**Homo sapiens VEZT (Vezatin) [Q9HBM0]**

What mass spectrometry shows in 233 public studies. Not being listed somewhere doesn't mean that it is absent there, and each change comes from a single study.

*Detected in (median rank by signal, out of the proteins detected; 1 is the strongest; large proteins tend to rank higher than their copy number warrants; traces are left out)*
- iPSC-derived neural cells | #1900 of 8300 (1 study)
- skeletal muscle fibers | #1300 of 3200 (1 study)
- JHOC-5 cells | #1900 of 5100 (1 study)
- A673 cells | #2200 of 6300 (1 study)
- HCCLM3 cells | #2200 of 5800 (1 study)
- NIH:OVCAR-3 cells | #2100 of 4900 (1 study)
- renal proximal tubular epithelial cells (Homo sapiens with BK polyomavirus) | #2600 of 7500 (1 study)
- mesenchymal stem cells | #2400 of 6300 (1 study)
- PEO1 cells | #2400 of 6300 (1 study)
- renal proximal tubular epithelial cells | #2700 of 7500 (1 study)
- proximal tubular epithelial cells | #2600 of 6400 (1 study)
- N/TERT-1 keratinocytes | #2700 of 6900 (1 study)
- embryoid bodies | #2800 of 7200 (1 study)
- induced neurons | #2900 of 7600 (3 studies, 2400 to 3100)
- OV231 cells | #2800 of 7200 (1 study)
- thoracic aorta | #2700 of 6800 (1 study)
- kidney tubular epithelial cells | #3300 of 9200 (1 study)
- double-positive cells | #2600 of 5800 (1 study)
- MAST109 cells | #3200 of 8700 (1 study)
- neurons | #2700 of 5800 (1 study)
- iPSC-derived cortical neurons | #2500 of 4600 (1 study)
- SW480 cells | #3400 of 8800 (2 studies, 1000 to 5800)
- MFM223 and MDA-MB-231 cells | #3000 of 6900 (1 study)
- Flp-In T-REx 293 cells | #3400 of 8300 (1 study)
- ARPE-19 cells | #3400 of 8300 (1 study)
- Caco-2 cells | #3000 of 6300 (2 studies, 2500 to 3400)
- Mast97 cells | #3500 of 8700 (1 study)
- KURAMOCHI cells | #2700 of 5100 (1 study)
- Calu-3 cells | #3300 of 7400 (2 studies, 2000 to 4600)
- ES-2 cells | #2700 of 4800 (1 study)
- CD4+ T cells | #3400 of 7700 (1 study)
- KCNR cells | #3700 of 8700 (1 study)
- neural progenitor cells | #3400 of 7300 (3 studies, 3200 to 4900)
- Caco-2 cells (Homo sapiens with Severe acute respiratory syndrome coronavirus 2) | #3400 of 7400 (1 study)
- iPSC-derived neurons | #3500 of 7500 (4 studies, 2800 to 4100)
- D283 Med cells | #4000 of 9600 (1 study)
- Calu-3 cells (Homo sapiens with Severe acute respiratory syndrome coronavirus 2) | #3500 of 7400 (3 studies, 2400 to 4800)
- HAP1 cells | #3600 of 7900 (4 studies, 2100 to 4700)
- astrocytes | #3100 of 5600 (1 study)
- CA1 region of hippocampus | #3000 of 5300 (1 study)
- A549 cells (Homo sapiens with Influenza A virus) | #3800 of 8600 (3 studies, 3000 to 4400)
- T47D cells | #3500 of 6900 (1 study)
- urothelial cells (Homo sapiens with BK polyomavirus) | #3600 of 7500 (1 study)
- pluripotent stem cell-derived neurons | #2700 of 4100 (1 study)
- LS1034 cells | #3700 of 7900 (1 study)
- SH-SY5Y cells | #3900 of 8700 (5 studies, 3500 to 5700)
- HCT116 cells | #4400 of 11000 (1 study)
- HT-1080 cells | #3900 of 8500 (2 studies, 3400 to 4400)
- urothelial cells | #3600 of 7500 (1 study)
- HUVEC-CS cells | #3200 of 5900 (1 study)
- NCI-H929 cells | #3900 of 8500 (1 study)
- IGROV1 cells | #3100 of 5200 (1 study)
- hippocampus | #3100 of 5300 (1 study)
- OKF6/TERT1 cells | #2700 of 4100 (1 study)
- RC-K8 cells | #3800 of 7800 (1 study)
- LM2 cells | #3700 of 7400 (1 study)
- OVCAR-3 cells | #3700 of 7300 (1 study)
- OVCAR-8 cells | #3500 of 6600 (1 study)
- RPTEC/TERT1 cells | #2700 of 4000 (1 study)
- BT-20 cells | #3900 of 8100 (1 study)
- astrocytes (Homo sapiens with Human immunodeficiency virus 1 with Severe acute respiratory syndrome coronavirus 2) | #3300 of 5600 (1 study)
- SU.86.86 cells | #3900 of 7900 (1 study)
- embryonic stem cells | #4000 of 8100 (4 studies, 3100 to 5000)
- A2780 cells | #3100 of 4900 (1 study)
- A549 cells (Homo sapiens with Human adenovirus C serotype 5) | #3300 of 5600 (1 study)
- iPSC-derived neuronal cells | #3900 of 7600 (1 study)
- foreskin fibroblasts | #3800 of 7200 (1 study)
- astrocytes (Homo sapiens with Severe acute respiratory syndrome coronavirus 2) | #3400 of 5600 (1 study)
- iPSC-derived cardiomyocytes | #4200 of 8500 (2 studies, 3600 to 4800)
- MDA-MB-468 cells | #4700 of 11000 (1 study)
- RKO cells | #3800 of 7000 (3 studies, 3700 to 4900)
- prostate cancer organoids | #3800 of 7100 (1 study)
- induced pluripotent stem cells | #4100 of 7900 (8 studies, middle half 3700 to 4200)
- 22Rv1 cells | #4000 of 7300 (1 study)
- iPSC-derived astrocytes (Homo sapiens with JC polyomavirus) | #4000 of 7600 (1 study)
- EGI-1 cells | #3600 of 5800 (1 study)
- cortical organoids | #3500 of 5500 (2 studies, 3100 to 3900)
- LNCaP AI cells | #3900 of 6700 (1 study)
- iPSC-derived cardioids | #3200 of 4600 (1 study)
- H441 cells | #4200 of 7700 (2 studies, 3700 to 4700)
- IMR-90 cells | #4100 of 7500 (1 study)
- Huh7 cells (Homo sapiens with Severe acute respiratory syndrome coronavirus 2) | #4100 of 7600 (1 study)
- DU145 cells | #3700 of 6000 (1 study)
- JJN-3 cells | #4400 of 8400 (1 study)
- DLD-1 cells | #4500 of 8900 (3 studies, 3900 to 6700)
- dentate gyrus | #3400 of 4900 (1 study)
- hTERT RPE-1 cells | #4300 of 7800 (2 studies, 3200 to 5300)
- intestinal epithelial cell monolayers | #3600 of 5500 (1 study)
- LS180 cells | #5100 of 11000 (1 study)
- fibroblasts (Homo sapiens with Murine respirovirus) | #4200 of 7300 (1 study)
- germinal vesicle oocytes | #3800 of 6000 (1 study)
- Ishikawa cells | #4000 of 6800 (1 study)
- SK-N-BE(2) cells (Homo sapiens with Human alphaherpesvirus 3) | #3700 of 5600 (1 study)
- neural stem cells | #4500 of 8400 (2 studies, 3900 to 5100)
- 293T cells | #4300 of 7600 (1 study)
- Jurkat cells | #4300 of 7700 (3 studies, 4200 to 4400)
- 293T cells (Homo sapiens with Severe acute respiratory syndrome coronavirus 2) | #4300 of 7600 (1 study)
- Huh7 cells (Homo sapiens with SARS coronavirus) | #4000 of 6500 (1 study)
- fibroblasts | #4300 of 7500 (2 studies, 4200 to 4400)
- HEK293 cells | #4400 of 7600 (10 studies, middle half 4000 to 4900)
- A549 cells | #4300 of 7400 (14 studies, middle half 4000 to 4900)
- midbrain organoids | #4000 of 6300 (1 study)
- EBC-1 cells | #4200 of 7100 (1 study)
- telencephalic organoids | #3900 of 5900 (1 study)
- pericytes | #4100 of 6500 (1 study)
- valve interstitial cells | #4400 of 7600 (1 study)
- A549-ACE2 cells (Homo sapiens with Severe acute respiratory syndrome coronavirus 2) | #4000 of 6300 (1 study)
- TT cells | #4600 of 8100 (1 study)
- lentoid bodies | #4700 of 8700 (1 study)
- differentiated neural progenitor cells | #3900 of 5900 (1 study)
- BE(2)-C cells | #4400 of 7400 (1 study)
- pericytes (Homo sapiens with Severe acute respiratory syndrome coronavirus 2) | #4200 of 6500 (1 study)
- Huh7 cells (Homo sapiens with MERS coronavirus) | #4300 of 6900 (1 study)
- SK-N-BE(2) cells | #4200 of 6600 (2 studies, 3700 to 4700)
- pericytes (Homo sapiens with Human immunodeficiency virus 1 with Severe acute respiratory syndrome coronavirus 2) | #4200 of 6500 (1 study)
- fibroblasts (Homo sapiens with Human betaherpesvirus 5) | #4300 of 6900 (1 study)
- A549-ACE2 cells | #4100 of 6300 (1 study)
- KYSE-270 cells | #4700 of 8300 (1 study)
- Huh7 cells | #4500 of 7600 (5 studies, 3700 to 5500)
- GSC456 glioblastoma stem cells | #4400 of 7000 (1 study)
- KBM-7 cells | #4500 of 7500 (1 study)
- MCF-7 cells | #4600 of 7800 (7 studies, 3600 to 6100)
- HMC3 cells | #4700 of 8100 (2 studies, 4500 to 5000)
- iPSC-derived dopaminergic neurons | #4900 of 8800 (1 study)
- MDA-MB-231 cells | #4900 of 8500 (6 studies, 2000 to 6300)
- hESC-derived organoids | #4500 of 7200 (1 study)
- Ramos cells | #4400 of 6700 (2 studies, 4200 to 4500)
- HepG2 cells | #4800 of 8200 (3 studies, 2600 to 5200)
- iPSC-derived midbrain dopaminergic neurons | #4400 of 6800 (2 studies, 4100 to 4700)
- glioma stem cells | #5000 of 8500 (2 studies, 4900 to 5000)
- enteroids | #4300 of 6300 (1 study)
- hepatic stellate cells | #4300 of 6400 (1 study)
- HFFF-TERT fibroblasts (Homo sapiens with Human betaherpesvirus 5) | #4500 of 7000 (2 studies, 4100 to 5000)
- HFFF2 cells | #4400 of 6700 (1 study)
- cultured breast cell line | #4500 of 6900 (1 study)
- AsPC-1 cells | #4500 of 6700 (1 study)
- gastric cancer cell lines | #4800 of 7500 (1 study)
- NB1 cells | #5000 of 8300 (2 studies, 3300 to 6800)
- LX-2 cells | #4800 of 7300 (2 studies, 4600 to 4900)
- pancreatic cancer cells | #4700 of 7000 (2 studies, 4100 to 5200)
- HFFF2 cells (Homo sapiens with Human betaherpesvirus 5) | #4600 of 6800 (1 study)
- Ewing sarcoma cells | #4800 of 7300 (1 study)
- cancer cell lines | #4800 of 7300 (1 study)
- prefrontal cortex | #5200 of 8500 (1 study)
- T-REx-293 cells | #5400 of 8900 (1 study)
- COR-L24 cells | #5200 of 8500 (1 study)
- OV81.2 cells | #4800 of 7200 (1 study)
- cerebral organoids | #5000 of 7500 (3 studies, 2800 to 5000)
- head and neck squamous cell carcinoma tumor | #5500 of 9200 (1 study)
- MCF7 and T47D cells | #5000 of 7400 (1 study)
- cardiac endothelial cells | #5300 of 8400 (1 study)
- HFFF-TERT fibroblasts (Homo sapiens with Vaccinia virus) | #5000 of 7200 (1 study)
- SK-MEL-28 cells | #6100 of 11000 (1 study)
- MEL202 R625G-DEG cells | #5300 of 7900 (1 study)
- brain endothelial cells | #5500 of 8500 (1 study)
- 1321N1 cells | #6300 of 11000 (1 study)
- hippocampal graft (Homo sapiens with Mus musculus) | #5300 of 7600 (1 study)
- NCI-H660 cells | #5900 of 9500 (1 study)
- aortic endothelial cells | #5700 of 8600 (1 study)
- liver endothelial cells | #5600 of 8400 (1 study)
- cultured cancer cells | #5600 of 8300 (1 study)
- lung endothelial cells | #5700 of 8500 (1 study)
- HUVEC | #5700 of 8500 (1 study)
- prostate cancer cells | #6100 of 9600 (1 study)
- kidney endothelial cells | #5800 of 8500 (1 study)
- SEM cells | #5700 of 8100 (1 study)
- blood outgrowth endothelial cells | #5800 of 8300 (1 study)
- SW1463 cells | #5900 of 8600 (1 study)
- PANC-1 cells | #5900 of 8400 (1 study)
- Merkel cell carcinoma xenograft tumor (Homo sapiens with Mus musculus) | #6600 of 11000 (1 study)
- trophectoderm-like cells | #6000 of 8600 (1 study)
- PC-3 cells | #6100 of 9000 (1 study)
- PSN1 cells | #6100 of 8900 (1 study)
- iPSC-derived macrophages | #6300 of 9100 (1 study)
- lung | #6600 of 9800 (2 studies, 5600 to 7500)

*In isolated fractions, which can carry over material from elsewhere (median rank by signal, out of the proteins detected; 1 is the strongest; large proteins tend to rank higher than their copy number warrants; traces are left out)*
- HEK293T cells, REEP5-positive ER membrane vesicles | #400 of 3700 (1 study)
- SH-SY5Y cells, plasma membrane | #1300 of 4600 (1 study)
- NB-EBC1 cells, plasma membrane | #1500 of 5000 (1 study)
- HEK293T cells, microsomes | #1800 of 6400 (1 study)
- A549 cells, late endosomes (Homo sapiens with Influenza A virus) | #2200 of 7200 (1 study)

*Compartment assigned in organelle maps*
- endoplasmic reticulum (UniProt gives cell membrane and cell projection) | Flp-In 293 cells, U2OS cells, HEK293 cells, A549 cells
- endoplasmic reticulum, including peroxisome (UniProt gives cell membrane and cell projection) | HCC827 cells, NCI-H322 cells

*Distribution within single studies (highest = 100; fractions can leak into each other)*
- pleura cancer cell lines 100, prostate cancer cell lines 79, biliary tract cancer cell lines 75, bone cancer cell lines 75, down to haematopoietic and lymphoid cancer cell lines 35
- HCC1419 cells 100, BT-20 cells 73, T47D cells 72, MCF7 cells 62, down to MDA-MB-157 cells 47
- SUM185PE cells 100, MDA-MB-453 cells 92, MDA-MB-231 cells 63, MDA-MB-468 cells 52, down to HCC2157 cells 47
- SU.86.86 cells 100, TT cells 68, KYSE-270 cells 49, COR-L24 cells 48
- fractions of HEK293T cells: REEP5-positive ER membrane vesicles 100, microsomes 20, whole 7
- fractions of MDA-MB-231 cells: motile vesicles 100, blebbisomes 82, large extracellular vesicles 45, small extracellular vesicles 7

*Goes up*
- primary B cells isolated from human peripheral blood and cultured; EBV infection (2 days) vs uninfected: 1.6-fold (n=3)
- primary B cells isolated from human peripheral blood and cultured; EBV infection (4 days) vs uninfected: 2.2-fold (n=3)
- primary B cells isolated from human peripheral blood and cultured; EBV infection (7 days) vs uninfected: 2.4-fold (n=3)
- primary B cells isolated from human peripheral blood and cultured; EBV infection (14 days) vs uninfected: 2.4-fold (n=3)
- primary B cells isolated from human peripheral blood and cultured; EBV infection (28 days) vs uninfected: 2.5-fold (n=3)
- 10-week cortical organoids differentiated from human induced pluripotent stem cells vs human induced pluripotent stem cells (UCLiOO017-A-1 line); cortical organoids (BrainPhys medium) vs undifferentiated iPSCs: 2.8-fold (n=3)
- cultured human cells; STM METTL3 inhibitor vs DMSO: 1.3-fold (n=4)
- human neural stem cells differentiated in culture for 14 days vs human neural stem cells in culture; 14 days of differentiation (PBS) vs undifferentiated: 2.1-fold (n=3)
- human HCT-116 colon cancer cells; CB039 (24 h) vs DMSO: 1.7-fold (n=4)
- human HCT-116 colon cancer cells; CB093 (24 h) vs DMSO: 1.7-fold (n=4)
- human HEK293 cells grown on galactose medium; HA-tagged Orf9b expression vs mock, in wild-type cells: quantified only in WT Orf9b (n=4)
- human HMC3 microglial cells; narciclasine (24 h) vs DMSO: 1.7-fold (n=3)
- human HMC3 microglial cells; Torin2 (24 h) vs DMSO: 1.8-fold (n=3)
- human hiPSC-derived Ngn2-induced neurons vs human hiPSCs; Ngn2-induced neurons (18 days) vs hiPSCs: 5.9-fold (n=2)
- H9 human embryonic stem cells differentiating into induced neurons by NGN2 induction; day 8 vs day 0 of neuronal differentiation: 1.5-fold (n=2)
- H9 human embryonic stem cells differentiating into induced neurons by NGN2 induction; day 10 vs day 0 of neuronal differentiation: 1.6-fold (n=2)
- H9 human embryonic stem cells differentiating into induced neurons by NGN2 induction; day 12 vs day 0 of neuronal differentiation: 1.6-fold (n=2)
- human iPSC-derived cells carrying doxycycline-inducible NGN2, cultured feeder-free; day 7 of neuronal induction vs undifferentiated iPSCs: 2-fold (n=3)
- human iPSC-derived cells carrying doxycycline-inducible NGN2, cultured feeder-free; day 14 of neuronal induction vs undifferentiated iPSCs: 2.6-fold (n=3)
- human induced pluripotent stem cells 201B7 vs human dermal fibroblasts HDF1388 in culture; iPSC 201B7 vs parental dermal fibroblasts: 1.8-fold (n=3)
- human KOLF2.1J iPSCs differentiated into neurons in culture; day 7 of neuronal differentiation vs undifferentiated iPSCs: 3-fold (n=5)
- human KOLF2.1J iPSCs differentiated into neurons in culture; day 10 of neuronal differentiation vs undifferentiated iPSCs: 3.6-fold (n=5)
- human KOLF2.1J iPSCs differentiated into neurons in culture; day 14 of neuronal differentiation vs undifferentiated iPSCs: 3.5-fold (n=5)
- human KOLF2.1J iPSCs differentiated into neurons in culture; day 21 of neuronal differentiation vs undifferentiated iPSCs: 3.5-fold (n=5)
- human KOLF2.1J iPSCs differentiated into neurons in culture; day 28 of neuronal differentiation vs undifferentiated iPSCs: 2.8-fold (n=5)
- human NGN3-inducible iPSC-derived neurons (NGN3m line) differentiated in culture; day 5 vs day 0 of doxycycline-induced NGN3 differentiation: 2.5-fold (n=3)
- human NGN3-inducible iPSC-derived neurons (NGN3m line) differentiated in culture; day 5 vs day 3 of doxycycline-induced NGN3 differentiation: 2.5-fold (n=3)
- human Ff-I01 iPSCs differentiated into hepatocyte-like cells in 2D culture; day 4 of differentiation vs day 0 iPSCs: 3.3-fold (n=2)
- human Ff-I01 iPSCs differentiated into hepatocyte-like cells in 2D culture; day 7 of differentiation vs day 0 iPSCs: 3-fold (n=3)
- human Ff-I01 iPSCs differentiated into hepatocyte-like cells in 2D culture; day 9 of differentiation vs day 0 iPSCs: 3.6-fold (n=3)
- human Ff-I01 iPSCs differentiated into hepatocyte-like cells in 2D culture; day 11 of differentiation vs day 0 iPSCs: 3.4-fold (n=3); this study has 3 more such comparisons
- human K562 leukemia cells; CDS2 knockout vs control sgRNA: 1.7-fold (n=4)
- immortalized human KM155C25 skeletal muscle satellite cells; differentiation day 3 (72 h) vs proliferating myoblasts (day -1): 1.8-fold (n=3)
- immortalized human KM155C25 skeletal muscle satellite cells; differentiation day 4 (96 h) vs proliferating myoblasts (day -1): 2.1-fold (n=3)
- human LNCaP cells; compound T (48 h) vs DMSO: 1.5-fold (n=3)
- human LUHMES cells differentiated towards neurons in culture; day 15 of differentiation vs day 0, wild type: quantified only in WT day 15 (n=3)
- human MM.1S multiple myeloma cells; E14 (1 µM, 18 h) vs DMSO: 2.9-fold (n=4)
- human ReNcell neural stem cells differentiated into neurons; day 3 vs day 0 of neuronal induction, 2D culture: 1.4-fold (n=2)
- human ReNcell neural stem cells differentiated into neurons; day 18 vs day 0 of neuronal induction, 2D culture: 1.5-fold (n=2)
- human RPE1 cells arrested in G1 with palbociclib; palbociclib alone (enlarged) vs palbociclib plus Torin1 for 6 days: 1.4-fold (n=3)
- human RPE1 cells arrested in G1 with palbociclib; enlarged cells vs contact-inhibited cells, both in palbociclib for 6 days: 1.5-fold (n=3)
- human SH-SY5Y neuroblastoma cells; differentiated vs undifferentiated, wild type: 2.2-fold (n=3)
- human SUM159 breast cancer cells; MZ1-resistant vs parental: 1.8-fold (n=4)
- human UM-Chor1 chordoma cells expressing Cas9; TBXT-inhibiting DARPin D4 vs control DARPin E3_5, both with non-targeting sgRNA: 2-fold (n=3)

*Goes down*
- human Calu-3 cells; SARS-CoV-2 infection (24 h) vs mock: 1.3-fold (n=3)
- human clear cell renal cell carcinoma (ccRCC) cell line cells; STBD1 siRNA knockdown vs control siRNA: 1.6-fold (n=3)
- cultured human cells (FamC set); Torin vs DMSO: 1.5-fold (n=4)
- human HEK293T cells; NDUFA8 knockout vs wild type: 3.5-fold (n=3)
- human HEK293T cells; NDUFB3 knockout vs wild type: 3.8-fold (n=3)
- human K029A melanoma cells; chronic BRAF-inhibitor resistant vs parental, both DMSO-treated: 1.6-fold (n=3)
- human LM3 hepatocellular carcinoma cells; MALAT1 knockdown vs negative control: quantified only in control (n=3)
- hSYN1::dTomato-positive cells FACS-sorted from telencephalic organoids grown from human H9 dual reporter stem cells; day 120 vs day 40 in hSYN1::dTomato+ neurons: 1.3-fold (n=3)
- pancreatic cells differentiated in vitro from human embryonic stem cell line HUES8; day 59 duct-like organoids vs day 13 pancreatic progenitors: 1.3-fold (n=3)

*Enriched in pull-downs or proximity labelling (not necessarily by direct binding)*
- anti-FLAG pull-downs from human cultured cells; COA7-Flag pull-down vs wild-type control, Triton X-100: quantified only in COA7-Flag TX (n=3)
- streptavidin pull-downs of biotinylated proteins from human cells expressing TurboID constructs; TurboID-KCNK3 pull-down vs YFP or empty-vector control: quantified only in TurboID-KCNK3 (n=4)
- BirA*-FLAG bait BioID streptavidin pull-downs from human Flp-In T-REx 293 cells; Kir2.1 Δ314-315 mutant BioID vs transmembrane control BioID: 3.4-fold (n=3)
- probe-labelled, click-enriched proteins from human HEK293T cells overexpressing ZDHHC15; ZDHHC15(Y184G) vs wild-type ZDHHC15, both labelled with 20-cPr probe: quantified only in Y184G mutant (n=4)
- streptavidin pull-downs from ER membrane fractions of human HEK293T cells treated with oleic acid; TurboID-TMEM120A vs TurboID-NES: 5.9-fold (n=3)
- streptavidin pull-downs of miniTurbo proximity labelling in human KBM7 cells; APH1A-miniTurbo pull-down vs GFP-miniTurbo, both DMSO: 7.4-fold (n=3)
- anti-GFP pull-downs from human MCF-7 cells overexpressing GFP-tagged proteins vs anti-GFP pull-downs from human MCF-7 cells overexpressing GFP; GFP-TSPN6 pull-down vs GFP alone: quantified only in GFP-TSPN6 (n=4)
- streptavidin pull-downs from human RCC4 clear cell renal carcinoma cells expressing TurboID fusions; HILPDA-TurboID pull-down vs NES-TurboID pull-down: 26-fold (n=2)
- BioID proximity-labelled proteins from human T-REx HEK293 cells; Env BioID vs negative control: 8.1-fold (n=4)
- BioID proximity-labelled proteins from human T-REx HEK293 cells; NS2A BioID vs negative control: 11-fold (n=3)
- BioID proximity-labelled proteins from human T-REx HEK293 cells; NS2B BioID vs negative control: 9.9-fold (n=4)
- BioID proximity-labelled proteins from human T-REx HEK293 cells; NS4A BioID vs negative control: 28-fold (n=4)
- BioID proximity-labelled proteins from human T-REx HEK293 cells; NS4B BioID vs negative control: 17-fold (n=4)
- APEX2 proximity-labelling streptavidin pull-downs from human U2OS Flp-In T-REx cells expressing mitochondria-anchored FRB-FIS1; APEX2-ULK1-K46I vs APEX2 alone, both tethered to mitochondria: 4.2-fold (n=3)

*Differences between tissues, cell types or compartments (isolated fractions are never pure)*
- human HEK293T cells expressing cleavable epitope-tagged REEP5; microsomes vs cell lysate: 2.2-fold higher (n=3)
- Homo sapiens; KURAMOCHI vs NIHOVCAR3 cells: 1.7-fold lower (n=6)
- extracellular vesicles from human MDA-MB-231 breast cancer cells; MoVes vs small EVs: 14-fold higher (n=3)
- Homo sapiens; hSYN1::dTomato+ neurons vs SOX2::EGFP+ progenitors at day 40: 1.4-fold higher (n=3)
- Homo sapiens; hSYN1::dTomato+ neurons vs SOX2::EGFP+ progenitors at day 60: 1.5-fold higher (n=3)
- Homo sapiens; hSYN1::dTomato+ neurons vs SOX2::EGFP+ progenitors at day 90: 1.4-fold higher (n=3)
- Homo sapiens; RKO cells vs iPSCs: 1.6-fold higher (n=3)

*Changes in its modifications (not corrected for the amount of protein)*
- S617 phosphorylation (Q9HBM0): human cardiac myocytes (HCM) in culture; 10% serum (10 min) vs untreated: 5.1-fold higher (n=4)
- S617 phosphorylation (Q9HBM0): human ML-1 cells; 10% serum (10 min) vs untreated: 12-fold higher (n=4)
- S617 phosphorylation (Q9HBM0): human PANC-1 pancreatic carcinoma cells; vvDD-IL2 vaccinia virus infection vs mock: 1.5-fold higher (n=4)
- S651 phosphorylation (Q9HBM0): human PANC-1 pancreatic carcinoma cells; vvDD-IL2 vaccinia virus infection vs mock: 2.8-fold higher (n=4)
- S668 phosphorylation (Q9HBM0): human PANC-1 pancreatic carcinoma cells; vvDD-IL2 vaccinia virus infection vs mock: 2.5-fold higher (n=4)
- S696 phosphorylation (Q9HBM0): human OVCAR5 ovarian cancer cells; cisplatin for 24 h vs untreated, V5-CT45 cells: quantified only in CT45 untreated (n=4)
- S696 phosphorylation (Q9HBM0): human SU-DHL-4 cells; additional 10% serum (10 min) vs untreated: 53-fold higher (n=4)
- S721 phosphorylation (Q9HBM0): human RPE1 epithelial cells; DYRK1B-SFB overexpression (doxycycline, 36 h) vs DYRK1B control line: 1.6-fold higher (n=2)
- Y692 phosphorylation (Q9HBM0): human DLD-1 cells; 10% serum (10 min) vs untreated: 7.3-fold higher (n=4)
- Y692 phosphorylation (Q9HBM0): human HaCaT cells; 10% serum (10 min) vs untreated: 21-fold higher (n=4)